# HSPA5, Endoplasmic reticulum chaperone BiP, Homo sapiens [P11021] (entries 1 to 281 of 1691)

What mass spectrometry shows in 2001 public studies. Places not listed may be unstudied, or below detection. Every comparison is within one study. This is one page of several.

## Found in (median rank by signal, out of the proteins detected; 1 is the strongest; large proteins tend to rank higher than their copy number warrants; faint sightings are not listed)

Huh7 cells (Homo sapiens with SARS coronavirus) [#1 of 6500 (1 study)]
differentiated neural progenitor cells [#3 of 5900 (1 study)]
HepAD38 cells [#3 of 4400 (1 study)]
Huh7 cells (Homo sapiens with MERS coronavirus) [#4 of 6900 (1 study)]
Hep3B2.1-7 cells [#4 of 6600 (1 study)]
gingival epithelial cells [#2 of 1100 (1 study)]
astrocytes (Homo sapiens with Human immunodeficiency virus 1 with Severe acute respiratory syndrome coronavirus 2) [#5 of 5600 (1 study)]
mammary epithelial and breast cancer cell lines [#5 of 4300 (1 study)]
astrocytes (Homo sapiens with Severe acute respiratory syndrome coronavirus 2) [#6 of 5600 (1 study)]
HBLAK cells [#4 of 2400 (1 study)]
RH36 cells [#6 of 4300 (1 study)]
DKFZ-BT40 cells [#7 of 5600 (1 study)]
N/TERT-1 keratinocytes [#8 of 6900 (1 study)]
RPMI-8226 cells [#7 of 4900 (3 studies, 2 to 29)]
choroid plexus organoids [#8 of 6300 (1 study)]
pancreatic islets [#7 of 4700 (3 studies, 2 to 15)]
iPSC-derived retinal pigment epithelium [#9 of 7600 (1 study)]
Huh7 cells (Homo sapiens with Severe acute respiratory syndrome coronavirus 2) [#8 of 5900 (2 studies, 1 to 15)]
OMM2.3 cells [#6 of 3300 (1 study)]
DKFZ-BT66 cells [#8 of 5700 (1 study)]
SCC13 cells [#7 of 4400 (1 study)]
pancreatic duct-like organoids [#8 of 5200 (2 studies, 5 to 11)]
H4 cells [#8 of 5100 (1 study)]
fibroblasts (Homo sapiens with human cytomegalovirus) [#10 of 6600 (1 study)]
breast cell lines [#6 of 2300 (1 study)]
NUGC-4 cells [#6 of 2300 (1 study)]
BeWo b30 cells [#8 of 4000 (1 study)]
urothelial cells (Homo sapiens with BK polyomavirus) [#11 of 7500 (1 study)]
urothelial cells [#11 of 7500 (1 study)]
PSN1 cells [#12 of 8900 (1 study)]
retinal pigment epithelium [#11 of 7100 (1 study)]
1321N1 cells [#14 of 11000 (1 study)]
SNU-423 cells [#11 of 6600 (1 study)]
RC-K8 cells [#12 of 7800 (1 study)]
MCF7-TR cells [#5 of 1300 (1 study)]
KYSE-270 cells [#13 of 8300 (1 study)]
HepG2 cells [#11 of 5800 (21 studies, middle half 6 to 19)]
SEM cells [#13 of 8100 (1 study)]
TT cells [#13 of 8100 (1 study)]
HaCaT cells (Homo sapiens with Human alphaherpesvirus 1) [#11 of 5800 (1 study)]
fibroblasts (Homo sapiens with Human betaherpesvirus 5) [#12 of 6900 (1 study)]
kidney tubular epithelial cells [#14 of 9200 (1 study)]
pericytes (Homo sapiens with Severe acute respiratory syndrome coronavirus 2) [#12 of 6500 (1 study)]
gastric cancer cell lines [#13 of 7500 (1 study)]
SW1463 cells [#14 of 8600 (1 study)]
BPH1 cells [#6 of 1600 (1 study)]
HK-2 cells (Homo sapiens with Severe acute respiratory syndrome coronavirus 2) [#10 of 4300 (1 study)]
2-cell embryo [#12 of 6100 (1 study)]
HFF-1 cells (Homo sapiens with Human betaherpesvirus 5) [#11 of 5100 (1 study)]
HFFF-TERT fibroblasts (Homo sapiens with Human betaherpesvirus 5) [#13 of 7000 (2 studies, 12 to 14)]
SaOS-2 cells [#13 of 7000 (1 study)]
iPSC-derived astrocytes [#13 of 6800 (3 studies, 8 to 31)]
SiHa cells (Homo sapiens with Human papillomavirus type 16) [#10 of 3900 (1 study)]
pericytes (Homo sapiens with Human immunodeficiency virus 1 with Severe acute respiratory syndrome coronavirus 2) [#13 of 6500 (1 study)]
SK-N-SH cells (Homo sapiens with Severe acute respiratory syndrome coronavirus 2) [#11 of 4600 (1 study)]
JJN-3 cells [#15 of 8400 (1 study)]
trophectoderm stem cells [#9 of 3000 (1 study)]
bone marrow stromal stem cells [#10 of 3700 (1 study)]
Calu-3 cells [#14 of 7400 (2 studies, 12 to 17)]
MRC-5 cells (Homo sapiens with Simian adenovirus Y25 with Severe acute respiratory syndrome coronavirus 2) [#13 of 5900 (1 study)]
HFFF2 cells (Homo sapiens with Human betaherpesvirus 5) [#14 of 6800 (1 study)]
TEX cells [#14 of 6800 (1 study)]
ABC-1 cells [#10 of 3300 (1 study)]
myoblasts (Homo sapiens with Zika virus) [#10 of 3300 (1 study)]
AMO-1 cells [#11 of 3900 (2 studies, 3 to 19)]
Kasumi-1 cells [#12 of 4500 (3 studies, 11 to 14)]
germinal vesicle oocytes [#14 of 6000 (1 study)]
LNCaP AI cells [#15 of 6700 (1 study)]
22Rv1 cells [#13 of 5100 (9 studies, middle half 9 to 76)]
iPSC-derived neural cells [#17 of 8300 (1 study)]
iPSC-derived podocytes [#11 of 3400 (1 study)]
N/TERT keratinocytes [#13 of 4700 (1 study)]
SF188 cells [#10 of 2800 (1 study)]
exocrine pancreas [#14 of 5800 (2 studies, 11 to 18)]
dermal lymphatic endothelial cells [#13 of 4600 (1 study)]
SK-MEL-28 cells [#16 of 7000 (2 studies)]
RERF-LC-KJ cells [#11 of 3300 (1 study)]
iPSC-derived astrocytes (Homo sapiens with JC polyomavirus) [#17 of 7600 (1 study)]
hepatic stellate cells [#16 of 6400 (1 study)]
Hs 578T cells [#15 of 5600 (2 studies, 12 to 18)]
WM239A cells [#17 of 7200 (1 study)]
hESC-derived organoids [#17 of 7200 (1 study)]
lung microvascular endothelial cells [#14 of 4600 (1 study)]
iPSC-derived endothelial cells [#17 of 6700 (1 study)]
induced hepatocytes [#16 of 5900 (1 study)]
LP-1 cells [#19 of 8100 (1 study)]
U1 cells (Homo sapiens with Human immunodeficiency virus 1) [#17 of 6400 (1 study)]
brain microvascular endothelial cells [#15 of 4900 (5 studies, 10 to 38)]
MD55A3 cells [#19 of 7700 (1 study)]
testis [#14 of 3900 (2 studies, 13 to 14)]
liver sinusoidal endothelial cells [#18 of 6800 (1 study)]
ERα-CALUX cells [#15 of 4700 (1 study)]
QH cells [#13 of 3500 (1 study)]
cultured cancer cells [#20 of 8300 (1 study)]
1411H cells [#10 of 2100 (1 study)]
Mono-Mac-6 cells [#17 of 6000 (1 study)]
iPSC-derived cardioids [#15 of 4600 (1 study)]
chorionic villi [#8 of 1100 (2 studies, 3 to 12)]
Huh7 cells [#18 of 6500 (14 studies, middle half 11 to 31)]
HFFF-TERT fibroblasts (Homo sapiens with human cytomegalovirus) [#17 of 5800 (1 study)]
THP-1 macrophages (Homo sapiens with Vaccinia virus) [#19 of 7200 (1 study)]
SU.86.86 cells [#20 of 7900 (1 study)]
osteosarcoma cells [#19 of 7100 (1 study)]
proximal tubular epithelial cells [#18 of 6400 (1 study)]
pancreatic β-like cell spheroids [#11 of 2400 (1 study)]
KM12L4a cells [#17 of 5600 (1 study)]
stem cell-derived cerebral organoids [#17 of 5600 (1 study)]
CHLA-266 cells [#12 of 2700 (1 study)]
granulosa cells [#14 of 4000 (4 studies, 6 to 31)]
VL-17A cells [#18 of 6100 (1 study)]
MCF7 and T47D cells [#20 of 7400 (1 study)]
SKM-1 cells [#18 of 6000 (1 study)]
HLE-B3 cells [#16 of 4600 (1 study)]
pericytes [#19 of 6500 (1 study)]
ACH-3P cells [#12 of 2600 (1 study)]
LS180 cells [#25 of 11000 (1 study)]
hepatic progenitor cells [#14 of 3400 (1 study)]
HUVEC [#19 of 6000 (7 studies, 8 to 56)]
meibomian gland carcinoma cells [#15 of 3800 (1 study)]
NT2-D1 cells [#17 of 4800 (1 study)]
PLB-985 cells [#19 of 5900 (1 study)]
BT-549 cells [#19 of 5900 (4 studies, 11 to 30)]
RKO cells [#18 of 5200 (9 studies, middle half 17 to 21)]
KMS-34 cells [#17 of 4700 (1 study)]
giant cell tumor of bone cells [#21 of 7000 (1 study)]
valve interstitial cells [#22 of 7600 (1 study)]
bone marrow mesenchymal stem cells [#16 of 4000 (3 studies, 12 to 120)]
ovarian clear cell carcinoma cells [#20 of 6100 (1 study)]
pancreas [#13 of 2600 (7 studies, 3 to 80)]
glioblastoma stem cells [#14 of 2900 (2 studies, 8 to 20)]
HGEK-16 gingival keratinocytes (Homo sapiens with Aggregatibacter actinomycetemcomitans) [#15 of 3300 (1 study)]
HGEK-16 gingival keratinocytes (Homo sapiens with Aggregatibacter aphrophilus) [#15 of 3300 (1 study)]
EBC-1 cells [#18 of 5000 (2 studies, 4 to 33)]
SCC-25 cells [#15 of 3300 (1 study)]
293T cells (Homo sapiens with Severe acute respiratory syndrome coronavirus 2) [#23 of 7600 (1 study)]
HSMM-C3 cells [#17 of 4100 (1 study)]
T47D cells [#18 of 4300 (8 studies, middle half 15 to 24)]
OECM-1 cells [#22 of 6700 (1 study)]
THP-1 cells (Homo sapiens with Mycobacterium marinum) [#15 of 3100 (1 study)]
SNU-C5 cells (Homo sapiens with Escherichia coli) [#26 of 9100 (1 study)]
AC16 cells (Homo sapiens with Severe acute respiratory syndrome coronavirus 2) [#18 of 4400 (1 study)]
MM6 cells [#21 of 5900 (1 study)]
bone marrow mesenchymal stromal cells [#19 of 4800 (2 studies, 16 to 22)]
brainstem organoids [#15 of 3000 (1 study)]
mesenchymal stem cells [#19 of 4800 (4 studies, 10 to 25)]
NCI-H1650 cells [#16 of 3300 (1 study)]
BT40 cells [#19 of 4600 (1 study)]
low-density neutrophils [#16 of 3200 (1 study)]
Caco-2 cells (Homo sapiens with Severe acute respiratory syndrome coronavirus 2) [#20 of 5100 (4 studies, 12 to 34)]
HCC1937 cells [#18 of 4100 (1 study)]
SK-N-SH cells (Homo sapiens with Japanese encephalitis virus) [#16 of 3200 (1 study)]
OV231 cells [#24 of 7200 (1 study)]
PEO1 cells [#23 of 6300 (1 study)]
tumor [#23 of 6200 (1 study)]
low-grade serous ovarian cancer cells [#17 of 3400 (1 study)]
SW48 cells [#17 of 3400 (1 study)]
UPMM2 cells [#16 of 3000 (1 study)]
92-1 cells [#16 of 2900 (1 study)]
OKF6/TERT1 cells [#19 of 4100 (1 study)]
OCI-AML2 cells [#22 of 5200 (2 studies, 16 to 27)]
143B cells [#20 of 4500 (1 study)]
glioma stem cells [#25 of 7000 (3 studies, 17 to 120)]
EA.hy926 cells [#26 of 7900 (2 studies, 15 to 38)]
WI-38 cells [#15 of 2500 (1 study)]
SET-2 cells [#23 of 5900 (1 study)]
pancreatic neuroendocrine neoplasm [#25 of 7000 (1 study)]
iPSC-derived cardiac cells [#25 of 6800 (1 study)]
SNU-C5 cells [#27 of 8000 (1 study)]
honeycomb cyst airway [#18 of 3500 (1 study)]
blastocyst [#23 of 5800 (1 study)]
NCI-H929 cells [#28 of 8500 (1 study)]
U-87 MG cells [#22 of 5200 (4 studies, 5 to 58)]
KG-1 cells [#24 of 6000 (1 study)]
bone marrow stromal cells [#16 of 2800 (2 studies, 16 to 17)]
MDA-MB-435 cells [#14 of 2000 (1 study)]
cholangiocytes [#27 of 7500 (1 study)]
neural stem cells [#29 of 8400 (2 studies, 27 to 31)]
UPMM3 cells [#18 of 3200 (1 study)]
RMG-1 cells [#16 of 2500 (1 study)]
induced pluripotent stem cells [#26 of 7000 (20 studies, middle half 22 to 50)]
NCI-H1568 cells [#27 of 7200 (1 study)]
hTERT RPE-1 cells [#27 of 7100 (3 studies, 26 to 76)]
NB4 cells [#22 of 4900 (2 studies, 22 to 23)]
LNCaP-abl cells [#14 of 1900 (1 study)]
cancer cell lines [#27 of 6900 (2 studies, 22 to 32)]
HGEK-16 gingival keratinocytes [#18 of 3100 (1 study)]
BJ-5ta cells [#26 of 6400 (1 study)]
low-grade serous ovarian carcinoma cell lines [#24 of 5500 (1 study)]
HL-60 cells [#22 of 4600 (6 studies, 9 to 65)]
placenta [#13 of 1600 (3 studies, 6 to 17)]
OCI-AML5 cells [#25 of 5900 (1 study)]
Expi293F cells [#19 of 3400 (1 study)]
VM-Cub-1 cells [#16 of 2400 (1 study)]
VCaP cells [#26 of 6300 (2 studies, 15 to 37)]
keratinocytes [#21 of 4100 (6 studies, 13 to 75)]
liver spheroids [#20 of 3700 (2 studies, 4 to 36)]
SUM159PT cells [#24 of 5600 (6 studies, 12 to 190)]
MNT-1 cells [#25 of 5800 (2 studies, 23 to 27)]
HGEK-16 gingival keratinocytes (Homo sapiens with Aggregatibacter aphrophilus with Aggregatibacter actinomycetemcomitans) [#19 of 3300 (1 study)]
GP2d cells [#26 of 6200 (1 study)]
HK-2 cells [#22 of 4600 (2 studies, 11 to 34)]
SGBS preadipocytes [#17 of 2600 (1 study)]
H1792 cells [#18 of 2900 (1 study)]
SK-N-SH cells (Homo sapiens with West Nile virus) [#19 of 3200 (1 study)]
myoblasts [#18 of 2700 (2 studies, 10 to 25)]
C-28/I2 cells [#21 of 3800 (1 study)]
BJ fibroblasts [#17 of 2500 (1 study)]
cartilage chondrocytes [#19 of 3100 (1 study)]
neural progenitor cells [#26 of 5700 (5 studies, 8 to 120)]
exocrine pancreas parenchyma [#17 of 2500 (1 study)]
HCT116 cells [#24 of 5100 (34 studies, middle half 17 to 42)]
synovial fibroblasts [#16 of 2200 (3 studies, 11 to 31)]
urothelial tumor cells [#21 of 3700 (1 study)]
testicular peritubular cells [#18 of 2600 (2 studies, 11 to 24)]
OVCAR-3 cells [#30 of 7300 (3 studies, 29 to 57)]
HUVEC-CS cells [#27 of 5900 (1 study)]
BT12 cells [#17 of 2400 (1 study)]
U251 cells [#26 of 5400 (3 studies, 8 to 99)]
MM.1S cells [#26 of 5600 (8 studies, middle half 18 to 30)]
NCH82 cells [#18 of 2600 (1 study)]
pancreatic cancer cells [#28 of 6300 (3 studies, 4 to 29)]
Calu-3 cells (Homo sapiens with Severe acute respiratory syndrome coronavirus 2) [#30 of 7400 (4 studies, 20 to 110)]
OPM-2 cells [#32 of 8100 (1 study)]
UPMD2 cells [#20 of 3200 (1 study)]
SD-1 cells [#27 of 5700 (1 study)]
HCA2 fibroblasts [#16 of 2000 (1 study)]
tumor pericytes [#27 of 5600 (1 study)]
SW480 and SW620 cells [#22 of 3700 (1 study)]
OCI-Ly1 cells [#33 of 7900 (1 study)]
THP-1 macrophages [#21 of 3200 (11 studies, middle half 15 to 36)]
MEL202 R625G-DEG cells [#33 of 7900 (1 study)]
metastatic pancreatic ductal adenocarcinoma tumor [#31 of 7000 (1 study)]
urothelial tumoroids [#23 of 3800 (1 study)]
medulla-derived Silk-Ovarioids [#9 of 580 (1 study)]
HFFF-TERT fibroblasts [#31 of 6900 (2 studies, 25 to 37)]
tumor-associated macrophages [#26 of 4700 (2 studies, 17 to 34)]
intestinal organoid monolayers (Homo sapiens with microbial community) [#30 of 6300 (1 study)]
GAMG cells [#32 of 7000 (2 studies, 29 to 34)]
UT-7 cells [#29 of 5900 (1 study)]
WPMY-1 cells [#21 of 3100 (1 study)]
renal proximal tubular epithelial cells [#33 of 7500 (1 study)]
osteoblasts [#32 of 7100 (1 study)]
LM3 cells [#28 of 5300 (1 study)]
OE19 cells [#22 of 3200 (1 study)]
aortic smooth muscle cells [#28 of 5300 (1 study)]
2102Ep cells [#22 of 3200 (1 study)]
fibroblasts [#30 of 5700 (6 studies, 19 to 41)]
pancreatic tumor epithelium [#22 of 3200 (1 study)]
THP-1 cells [#26 of 4400 (18 studies, middle half 18 to 52)]
KGN cells [#25 of 4100 (3 studies, 22 to 60)]
coronary artery endothelial cells [#24 of 3900 (4 studies, 23 to 30)]
endometrial stromal cells [#14 of 1300 (1 study)]
ML-2 cells [#30 of 5800 (1 study)]
dental pulp stem cells [#26 of 4400 (1 study)]
endothelial colony forming cells [#36 of 8300 (1 study)]
1BR3-hTERT cells [#34 of 7400 (1 study)]
LNCaP cells [#28 of 5000 (8 studies, middle half 20 to 73)]
451Lu cells [#25 of 4000 (1 study)]
bone marrow plasma cells [#28 of 4900 (2 studies, 12 to 44)]
SK-N-SH cells [#23 of 3300 (1 study)]
A549 cells (Homo sapiens with Simian adenovirus Y25 with Severe acute respiratory syndrome coronavirus 2) [#32 of 6400 (1 study)]
HMC3 cells [#36 of 8100 (2 studies, 35 to 37)]
KG-1a cells [#31 of 6000 (1 study)]
bladder cancer cell lines [#28 of 4900 (1 study)]
HFFF-TERT fibroblasts (Homo sapiens with Vaccinia virus) [#34 of 6900 (2 studies, 24 to 43)]
liver endothelial cells [#37 of 8400 (1 study)]
H4 neuroglioma cells [#24 of 3500 (1 study)]
cerebral organoids [#31 of 5700 (8 studies, middle half 24 to 45)]
DAOY cells [#32 of 5900 (2 studies, 29 to 34)]
iPSC-derived myoblasts [#31 of 5700 (1 study)]
H226 cells [#23 of 3100 (1 study)]
astrocytes [#26 of 4000 (3 studies, 10 to 32)]
CuFi-5 cells [#25 of 3700 (1 study)]
renal proximal tubular epithelial cells (Homo sapiens with BK polyomavirus) [#36 of 7500 (1 study)]
cortex-derived Silk-Ovarioids [#10 of 580 (1 study)]
SKOV3-IP1 cells [#33 of 6300 (1 study)]
IMR-90 cells [#36 of 7500 (1 study)]
ECRF24 cells [#24 of 3300 (1 study)]
dermal fibroblasts [#30 of 5300 (10 studies, middle half 18 to 52)]
luminal progenitor cells [#32 of 5800 (1 study)]
ileum [#25 of 3500 (1 study)]